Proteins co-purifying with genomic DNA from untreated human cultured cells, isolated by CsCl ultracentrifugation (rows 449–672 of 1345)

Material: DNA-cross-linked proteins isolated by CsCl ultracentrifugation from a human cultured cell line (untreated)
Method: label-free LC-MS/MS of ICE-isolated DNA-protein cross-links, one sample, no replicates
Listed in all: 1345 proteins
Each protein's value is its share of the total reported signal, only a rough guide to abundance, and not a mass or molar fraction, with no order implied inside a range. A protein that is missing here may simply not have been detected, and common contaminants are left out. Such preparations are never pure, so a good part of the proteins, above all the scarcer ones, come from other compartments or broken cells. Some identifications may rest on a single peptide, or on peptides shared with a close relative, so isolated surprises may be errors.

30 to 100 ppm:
Actin-related protein 2 (ACTR2) [P61160]: usual location: cytoplasm and cytoskeleton; Probable inactive tRNA-specific adenosine deaminase-like protein 3 (ADAT3) [Q96EY9]; Gamma-adducin (ADD3) [Q9UEY8]: usual location: cytoplasm and cytoskeleton; A-kinase anchor protein 8 (AKAP8) [O43823]: usual location: nucleus and nucleolus; RNA helicase aquarius (AQR) [O60306]: usual location: nucleus and nucleoplasm; Rho GTPase-activating protein 23 (ARHGAP23) [Q9P227]; Aurora kinase B (AURKB) [Q96GD4]: usual location: nucleus and chromosome; Pre-mRNA-splicing factor SPF27 (BCAS2) [O75934]: usual location: nucleus and nucleolus; F-actin-capping protein subunit alpha-1 (CAPZA1) [P52907]: usual location: cytoplasm and cytoskeleton; Caveolin-1 (CAV1) [Q03135]: usual location: Golgi and cell membrane; Cell cycle and apoptosis regulator protein 2 (CCAR2) [Q8N163]: usual location: nucleus and cytoplasm; Thyroid transcription factor 1-associated protein 26 (CCDC59) [Q9P031]: usual location: nucleus; Pre-mRNA-processing factor 17 (CDC40) [O60508]: usual location: nucleus; Cell division cycle-associated protein 2 (CDCA2) [Q69YH5]: usual location: nucleus.
Centromere protein U (CENPU) [Q71F23]: usual location: cytoplasm and nucleus; Cingulin (CGN) [Q9P2M7]: usual location: cell junction and tight junction; Protein CMSS1 (CMSS1) [Q9BQ75]; Coronin-1C (CORO1C) [Q9ULV4]: usual location: cell membrane and cell projection; Cleavage and polyadenylation specificity factor subunit 7 (CPSF7) [Q8N684]: usual location: nucleus and cytoplasm; Crooked neck-like protein 1 (CRNKL1) [Q9BZJ0]: usual location: nucleus; Cullin-4A (CUL4A) [Q13619]; Cullin-4B (CUL4B) [Q13620]: usual location: cytoplasm and nucleus; ATP-dependent RNA helicase DDX51 (DDX51) [Q8N8A6]: usual location: nucleus and nucleolus; Probable ATP-dependent RNA helicase DDX52 (DDX52) [Q9Y2R4]: usual location: nucleus and nucleolus; DnaJ homolog subfamily C member 16 (DNAJC16) [Q9Y2G8]: usual location: endoplasmic reticulum; DNA (cytosine-5)-methyltransferase 3A (DNMT3A) [Q9Y6K1]: usual location: nucleus and chromosome; Dynein light chain 2, cytoplasmic (DYNLL2) [Q96FJ2]: usual location: cytoplasm and cytoskeleton; Histone-lysine N-methyltransferase EHMT1 (EHMT1) [Q9H9B1]: usual location: nucleus and chromosome.
Histone-lysine N-methyltransferase EHMT2 (EHMT2) [Q96KQ7]: usual location: nucleus and chromosome; Eukaryotic translation initiation factor 5A-1 (EIF5A) [P63241]: usual location: cytoplasm and nucleus; Emerin (EMD) [P50402]: usual location: nucleus; Serine/threonine-protein kinase/endoribonuclease IRE1 (ERN1) [O75460]: usual location: endoplasmic reticulum; Exosome complex component 10 (EXOSC10) [Q01780]: usual location: cytoplasm and nucleus; Exosome complex component MTR3 (EXOSC6) [Q5RKV6]: usual location: cytoplasm and nucleus; Ubiquitin-like FUBI-ribosomal protein eS30 fusion protein (FAU) [P62861]: usual location: cytoplasm and nucleus; F-box/WD repeat-containing protein 10 (FBXW10) [Q5XX13]; rRNA-processing protein FCF1 homolog (FCF1) [Q9Y324]: usual location: nucleus and nucleolus; Far upstream element-binding protein 3 (FUBP3) [Q96I24]: usual location: nucleus; RNA-binding protein FXR1 (FXR1) [P51114]: usual location: cytoplasm and cytoplasmic ribonucleoprotein granule; Histone H2B type 1-D (H2BC5) [P58876]: usual location: nucleus and chromosome; HEAT repeat-containing protein 1 (HEATR1) [Q9H583]: usual location: nucleus and nucleolus; Helicase-like transcription factor (HLTF) [Q14527]: usual location: cytoplasm and nucleus.
Stress-70 protein, mitochondrial (HSPA9) [P38646]: usual location: mitochondrion and nucleus; Insulin-like growth factor 2 mRNA-binding protein 2 (IGF2BP2) [Q9Y6M1]: usual location: nucleus and cytoplasm; U3 small nucleolar ribonucleoprotein protein IMP3 (IMP3) [Q9NV31]: usual location: nucleus and nucleolus; Inositol polyphosphate multikinase (IPMK) [Q8NFU5]: usual location: nucleus; Interferon-stimulated 20 kDa exonuclease-like 2 (ISG20L2) [Q9H9L3]: usual location: nucleus and nucleolus; Probable JmjC domain-containing histone demethylation protein 2C (JMJD1C) [Q15652]: usual location: nucleus; Histone acetyltransferase KAT7 (KAT7) [O95251]: usual location: nucleus and chromosome; Chromosome-associated kinesin KIF4A (KIF4A) [O95239]: usual location: nucleus and cytoplasm; U6 snRNA-associated Sm-like protein LSm5 (LSM5) [Q9Y4Y9]: usual location: nucleus; U6 snRNA-associated Sm-like protein LSm8 (LSM8) [O95777]: usual location: nucleus; Lanosterol synthase (LSS) [P48449]: usual location: endoplasmic reticulum; Protein MAK16 homolog (MAK16) [Q9BXY0]: usual location: nucleus and nucleolus; Methyl-CpG-binding domain protein 3 (MBD3) [O95983]: usual location: nucleus and chromosome; rRNA methyltransferase 1, mitochondrial (MRM1) [Q6IN84]: usual location: mitochondrion.
E3 ubiquitin-protein ligase MYCBP2 (MYCBP2) [O75592]: usual location: nucleus and cell projection; Unconventional myosin-Ib (MYO1B) [O43795]; Nuclear cap-binding protein subunit 2 (NCBP2) [P52298]: usual location: nucleus and cytoplasm; H/ACA ribonucleoprotein complex subunit 2 (NHP2) [Q9NX24]: usual location: nucleus and nucleolus; Nipped-B-like protein (NIPBL) [Q6KC79]: usual location: nucleus and chromosome; NF-kappa-B-repressing factor (NKRF) [O15226]: usual location: nucleus and nucleolus; Nucleolar complex protein 4 homolog (NOC4L) [Q9BVI4]: usual location: nucleus and nucleolus; Non-structural maintenance of chromosomes element 3 homolog (NSMCE3) [Q96MG7]: usual location: cytoplasm and nucleus; Non-structural maintenance of chromosomes element 4 homolog A (NSMCE4A) [Q9NXX6]: usual location: nucleus and chromosome; Nuclear pore complex protein Nup133 (NUP133) [Q8WUM0]: usual location: nucleus and nuclear pore complex; Nuclear valosin-containing protein-like (NVL) [O15381]: usual location: nucleus and nucleoplasm; Nuclear RNA export factor 1 (NXF1) [Q9UBU9]: usual location: nucleus and nucleoplasm; Bifunctional phosphoribosylaminoimidazole carboxylase/phosphoribosylaminoimidazole succinocarboxamide synthetase (PAICS) [P22234]; Palladin (PALLD) [Q8WX93]: usual location: cytoplasm and cytoskeleton.
Poly(A)-specific ribonuclease PARN (PARN) [O95453]: usual location: nucleus and cytoplasm; Protein polybromo-1 (PBRM1) [Q86U86]: usual location: nucleus; Sister chromatid cohesion protein PDS5 homolog B (PDS5B) [Q9NTI5]: usual location: nucleus; RNA-binding protein PNO1 (PNO1) [Q9NRX1]: usual location: nucleus and nucleolus; Polymerase delta-interacting protein 3 (POLDIP3) [Q9BY77]: usual location: nucleus and cytoplasm; DNA-directed RNA polymerases I, II, and III subunit RPABC3 (POLR2H) [P52434]: usual location: nucleus and nucleolus; DNA-directed RNA polymerase II subunit RPB9 (POLR2I) [P36954]: usual location: nucleus and nucleolus; Polyglutamine-binding protein 1 (PQBP1) [O60828]: usual location: nucleus and cytoplasmic granule; Pre-mRNA-processing factor 6 (PRPF6) [O94906]: usual location: nucleus and nucleoplasm; Splicing factor 45 (RBM17) [Q96I25]: usual location: nucleus; Protein RCC2 (RCC2) [Q9P258]: usual location: nucleus and nucleolus; Regulator of G-protein signaling 21 (RGS21) [Q2M5E4]; Large ribosomal subunit protein eL15 (RPL15) [P61313]: usual location: cytoplasm; Large ribosomal subunit protein eL24 (RPL24) [P83731]: usual location: cytoplasm.
Large ribosomal subunit protein eL36 (RPL36) [Q9Y3U8]: usual location: cytoplasm and cytosol; Ribosomal protein uL30-like (RPL7L1) [Q6DKI1]; Regulation of nuclear pre-mRNA domain-containing protein 1B (RPRD1B) [Q9NQG5]: usual location: nucleus; Small ribosomal subunit protein eS12 (RPS12) [P25398]: usual location: cytoplasm and nucleus; Small ribosomal subunit protein uS8 (RPS15A) [P62244]: usual location: cytoplasm and nucleus; Small ribosomal subunit protein uS9 (RPS16) [P62249]: usual location: cytoplasm and nucleus; Small ribosomal subunit protein eS17 (RPS17) [P08708]: usual location: cytoplasm and nucleus; Small ribosomal subunit protein uS13 (RPS18) [P62269]: usual location: cytoplasm; Small ribosomal subunit protein uS5 (RPS2) [P15880]: usual location: cytoplasm and nucleus; Small ribosomal subunit protein eS25 (RPS25) [P62851]: usual location: cytoplasm; Small ribosomal subunit protein eS7 (RPS7) [P62081]: usual location: cytoplasm and cytoskeleton; Small ribosomal subunit protein uS4 (RPS9) [P46781]: usual location: cytoplasm and nucleus; Ribosomal RNA processing protein 1 homolog A (RRP1) [P56182]: usual location: nucleus and nucleolus; Ribosomal RNA processing protein 36 homolog (RRP36) [Q96EU6]: usual location: nucleus and nucleolus.
Ribosomal RNA-processing protein 7 homolog A (RRP7A) [Q9Y3A4]: usual location: nucleus and nucleolus; Ribosomal RNA-processing protein 8 (RRP8) [O43159]: usual location: nucleus and nucleolus; Septin-2 (SEPTIN2) [Q15019]: usual location: cytoplasm and cytoskeleton; Serpin H1 (SERPINH1) [P50454]: usual location: endoplasmic reticulum; Seizure 6-like protein 2 (SEZ6L2) [Q6UXD5]: usual location: cell membrane and endoplasmic reticulum; Splicing factor 1 (SF1) [Q15637]: usual location: nucleus; ADP/ATP translocase 2 (SLC25A5) [P05141]: usual location: mitochondrion and membrane; Large neutral amino acids transporter small subunit 1 (SLC7A5) [Q01650]: usual location: apical cell membrane and cell membrane; SWI/SNF-related matrix-associated actin-dependent regulator of chromatin subfamily E member 1 (SMARCE1) [Q969G3]: usual location: nucleus; Structural maintenance of chromosomes protein 2 (SMC2) [O95347]: usual location: nucleus and cytoplasm; Structural maintenance of chromosomes protein 4 (SMC4) [Q9NTJ3]: usual location: nucleus and cytoplasm; Structural maintenance of chromosomes protein 6 (SMC6) [Q96SB8]: usual location: nucleus and chromosome; Survival of motor neuron-related-splicing factor 30 (SMNDC1) [O75940]: usual location: nucleus and cajal body; WD40 repeat-containing protein SMU1 (SMU1) [Q2TAY7]: usual location: cytoplasm and nucleus.
Small nuclear ribonucleoprotein F (SNRPF) [P62306]: usual location: cytoplasm and cytosol; Spatacsin (SPG11) [Q96JI7]: usual location: cytoplasm and cytosol; Serine/arginine-rich splicing factor 4 (SRSF4) [Q08170]: usual location: nucleus; Lupus La protein (SSB) [P05455]: usual location: nucleus; Double-stranded RNA-binding protein Staufen homolog 1 (STAU1) [O95793]: usual location: cytoplasm and rough endoplasmic reticulum; Small ubiquitin-related modifier 2 (SUMO2) [P61956]: usual location: nucleus and pml body; Transcription elongation factor SPT6 (SUPT6H) [Q7KZ85]: usual location: nucleus; Histone-lysine N-methyltransferase SUV39H2 (SUV39H2) [Q9H5I1]: usual location: nucleus and chromosome; Treacle protein (TCOF1) [Q13428]: usual location: nucleus and nucleolus; Transferrin receptor protein 1 (TFRC) [P02786]: usual location: cell membrane and melanosome; DNA topoisomerase 1 (TOP1) [P11387]: usual location: nucleus and nucleolus; DNA topoisomerase 2-beta (TOP2B) [Q02880]: usual location: nucleus and nucleolus; Tropomyosin alpha-1 chain (TPM1) [P09493]: usual location: cytoplasm and cytoskeleton; Tropomyosin alpha-3 chain (TPM3) [P06753]: usual location: cytoplasm and cytoskeleton.
Tubulin beta-4B chain (TUBB4B) [P68371]: usual location: cytoplasm and cytoskeleton; Nucleolar transcription factor 1 (UBTF) [P17480]: usual location: nucleus and nucleolus; Ubiquitin carboxyl-terminal hydrolase 36 (USP36) [Q9P275]: usual location: nucleus and nucleolus; Probable U3 small nucleolar RNA-associated protein 11 (UTP11) [Q9Y3A2]: usual location: nucleus and nucleolus; U3 small nucleolar RNA-associated protein 15 homolog (UTP15) [Q8TED0]: usual location: nucleus and nucleolus; Small subunit processome component 20 homolog (UTP20) [O75691]: usual location: nucleus and nucleolus; rRNA-processing protein UTP23 homolog (UTP23) [Q9BRU9]: usual location: nucleus and nucleolus; U3 small nucleolar RNA-associated protein 4 homolog (UTP4) [Q969X6]: usual location: nucleus and nucleolus; U3 small nucleolar RNA-associated protein 6 homolog (UTP6) [Q9NYH9]: usual location: nucleus and nucleolus; Ribosome biogenesis protein WDR12 (WDR12) [Q9GZL7]: usual location: nucleus and nucleolus; WD repeat-containing protein 18 (WDR18) [Q9BV38]: usual location: nucleus and nucleolus; pre-mRNA 3' end processing protein WDR33 (WDR33) [Q9C0J8]: usual location: nucleus; Pre-mRNA-splicing factor SYF1 (XAB2) [Q9HCS7]: usual location: nucleus; 5'-3' exoribonuclease 2 (XRN2) [Q9H0D6]: usual location: nucleus and nucleolus.
Zinc finger protein 638 (ZNF638) [Q14966]: usual location: nucleus.

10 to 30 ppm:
Activator of basal transcription 1 (ABT1) [Q9ULW3]: usual location: nucleus and nucleolus; Activity-dependent neuroprotector homeobox protein 2 (ADNP2) [Q6IQ32]: usual location: nucleus; Anillin (ANLN) [Q9NQW6]: usual location: nucleus and cytoplasm; Anoctamin-7 (ANO7) [Q6IWH7]: usual location: cell membrane and cell junction; DNA repair nuclease/redox regulator APEX1 (APEX1) [P27695]: usual location: nucleus and nucleolus; Actin-related protein 2/3 complex subunit 4 (ARPC4) [P59998]: usual location: cytoplasm and cytoskeleton; Sodium/potassium-transporting ATPase subunit beta-1 (ATP1B1) [P05026]: usual location: cell membrane and apical cell membrane; Bromodomain adjacent to zinc finger domain protein 2A (BAZ2A) [Q9UIF9]: usual location: nucleus and nucleolus; Bromodomain-containing protein 1 (BRD1) [O95696]: usual location: nucleus and chromosome; UPF0461 protein C5orf24 (C5orf24) [Q7Z6I8]; Calpain-14 (CAPN14) [A8MX76]; Coiled-coil domain-containing protein 12 (CCDC12) [Q8WUD4]; Coiled-coil domain-containing protein 137 (CCDC137) [Q6PK04]: usual location: chromosome; CD44 antigen (CD44) [P16070]: usual location: cell membrane and cell projection; Centromere protein Q (CENPQ) [Q7L2Z9]: usual location: nucleus and chromosome; Centromere protein T (CENPT) [Q96BT3]: usual location: nucleus and chromosome; Cysteine and glycine-rich protein 2 (CSRP2) [Q16527]: usual location: nucleus; Spliceosome-associated protein CWC15 homolog (CWC15) [Q9P013]: usual location: nucleus; Pre-mRNA-splicing factor CWC22 homolog (CWC22) [Q9HCG8]: usual location: nucleus; Protein DEK (DEK) [P35659]: usual location: nucleus; ATP-dependent RNA helicase DHX8 (DHX8) [Q14562]: usual location: nucleus; Zinc finger protein ubi-d4 (DPF2) [Q92785]: usual location: nucleus and cytoplasm.
Dynein regulatory complex subunit 7 (DRC7) [Q8IY82]: usual location: cell projection and cilium; Elongation factor 1-beta (EEF1B2) [P24534]; Elongation factor 1-delta (EEF1D) [P29692]: usual location: nucleus; Elongation factor 1-gamma (EEF1G) [P26641]; Elongin BC and Polycomb repressive complex 2-associated protein (EPOP) [A6NHQ4]: usual location: nucleus and chromosome; Pre-mRNA 3'-end-processing factor FIP1 (FIP1L1) [Q6UN15]: usual location: nucleus; Cytokine-like nuclear factor N-PAC (GLYR1) [Q49A26]: usual location: nucleus and chromosome; Glutamate-rich WD repeat-containing protein 1 (GRWD1) [Q9BQ67]: usual location: nucleus and nucleolus; Histone H2A type 2-A (H2AC18) [Q6FI13]: usual location: nucleus and chromosome; High mobility group protein HMGI-C (HMGA2) [P52926]: usual location: nucleus; Heterogeneous nuclear ribonucleoprotein U-like protein 1 (HNRNPUL1) [Q9BUJ2]: usual location: nucleus; Heat shock protein beta-1 (HSPB1) [P04792]: usual location: cytoplasm and nucleus; Pre-mRNA-splicing factor ISY1 homolog (ISY1) [Q9ULR0]: usual location: nucleus; KH domain-containing, RNA-binding, signal transduction-associated protein 3 (KHDRBS3) [O75525]: usual location: nucleus; Protein KRI1 homolog (KRI1) [Q8N9T8]; U6 snRNA-associated Sm-like protein LSm4 (LSM4) [Q9Y4Z0]: usual location: nucleus; Methyl-CpG-binding domain protein 1 (MBD1) [Q9UIS9]: usual location: nucleus and chromosome; Methyl-CpG-binding domain protein 2 (MBD2) [Q9UBB5]: usual location: nucleus and chromosome; DNA replication licensing factor MCM7 (MCM7) [P33993]: usual location: nucleus and chromosome; Myosin-14 (MYH14) [Q7Z406]; Nuclear cap-binding protein subunit 1 (NCBP1) [Q09161]: usual location: nucleus and cytoplasm; Nucleolar protein 11 (NOL11) [Q9H8H0]: usual location: nucleus and nucleolus.
Nucleolar protein 8 (NOL8) [Q76FK4]: usual location: nucleus and nucleolus; Nuclear pore complex protein Nup107 (NUP107) [P57740]: usual location: nucleus and nuclear pore complex; Nuclear pore complex protein Nup160 (NUP160) [Q12769]: usual location: nucleus and nuclear pore complex; Serine/threonine-protein phosphatase PGAM5, mitochondrial (PGAM5) [Q96HS1]: usual location: mitochondrion; Prohibitin-2 (PHB2) [Q99623]: usual location: mitochondrion and cytoplasm; Pleiotropic regulator 1 (PLRG1) [O43660]: usual location: nucleus; DNA-directed RNA polymerases I, II, and III subunit RPABC2 (POLR2F) [P61218]: usual location: nucleus and nucleolus; Peptidyl-prolyl cis-trans isomerase E (PPIE) [Q9UNP9]: usual location: nucleus; Peptidyl-prolyl cis-trans isomerase G (PPIG) [Q13427]: usual location: nucleus; PRKR-interacting protein 1 (PRKRIP1) [Q9H875]: usual location: nucleus and nucleolus; Serine/threonine-protein kinase PRP4 homolog (PRP4K) [Q13523]: usual location: nucleus and chromosome; Periodic tryptophan protein 1 homolog (PWP1) [Q13610]: usual location: nucleus and nucleolus; Ras-related C3 botulinum toxin substrate 1 (RAC1) [P63000]: usual location: cell membrane and melanosome; Ral GTPase-activating protein subunit alpha-1 (RALGAPA1) [Q6GYQ0]: usual location: cytoplasm and nucleus; Histone-binding protein RBBP7 (RBBP7) [Q16576]: usual location: nucleus; RNA-binding protein 39 (RBM39) [Q14498]: usual location: nucleus; RNA-binding protein 5 (RBM5) [P52756]: usual location: nucleus; RNA-binding protein 7 (RBM7) [Q9Y580]: usual location: nucleus and nucleoplasm; Replication protein A 70 kDa DNA-binding subunit (RPA1) [P27694]: usual location: nucleus and pml body; Large ribosomal subunit protein uL13 (RPL13A) [P40429]: usual location: cytoplasm; Large ribosomal subunit protein eL20 (RPL18A) [Q02543]: usual location: cytoplasm; Large ribosomal subunit protein eL32 (RPL32) [P62910]: usual location: cytoplasm.
Large ribosomal subunit protein uL6 (RPL9) [P32969]: usual location: cytoplasm; Small ribosomal subunit protein uS19 (RPS15) [P62841]: usual location: cytoplasm; Small ribosomal subunit protein eS19 (RPS19) [P39019]: usual location: cytoplasm and nucleus; Active regulator of SIRT1 (RPS19BP1) [Q86WX3]: usual location: nucleus and nucleolus; Small ribosomal subunit protein eS27 (RPS27) [P42677]: usual location: cytoplasm and nucleus; Protein SCAF11 (SCAF11) [Q99590]: usual location: nucleus; Septin-7 (SEPTIN7) [Q16181]: usual location: cytoplasm and chromosome; Septin-9 (SEPTIN9) [Q9UHD8]: usual location: cytoplasm and cytoskeleton; Msx2-interacting protein (SPEN) [Q96T58]: usual location: nucleus; 28S rRNA (uridine-N(3))-methyltransferase (SPOUT1) [Q5T280]: usual location: cytoplasm and cytoskeleton; Serine/arginine-rich splicing factor 2 (SRSF2) [Q01130]: usual location: nucleus and nucleoplasm; Histone-lysine N-methyltransferase SUV39H1 (SUV39H1) [O43463]: usual location: nucleus and nucleoplasm; Synaptopodin-2 (SYNPO2) [Q9UMS6]: usual location: nucleus and cytoplasm; Torsin-1A-interacting protein 1 (TOR1AIP1) [Q5JTV8]: usual location: nucleus; Tubulin beta chain (TUBB) [P07437]: usual location: cytoplasm and cytoskeleton; U3 small nucleolar RNA-associated protein 25 homolog (UTP25) [Q68CQ4]: usual location: nucleus and nucleolus; Zinc finger MYM-type protein 3 (ZMYM3) [Q14202]: usual location: nucleus.